**Chlorocebus sabaeus Microtubule interacting and trafficking domain containing 1 (MITD1)**

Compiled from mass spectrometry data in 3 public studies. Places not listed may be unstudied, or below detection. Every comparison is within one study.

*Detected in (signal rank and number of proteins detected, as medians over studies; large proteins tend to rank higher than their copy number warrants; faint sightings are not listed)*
Vero E6 cells (Chlorocebus sabaeus with Severe acute respiratory syndrome coronavirus 2) — no. 2600 of 4300 (2 studies)
Vero E6 cells — no. 2700 of 4000 (1 study)
COS-7 cells — no. 5000 of 7900 (1 study)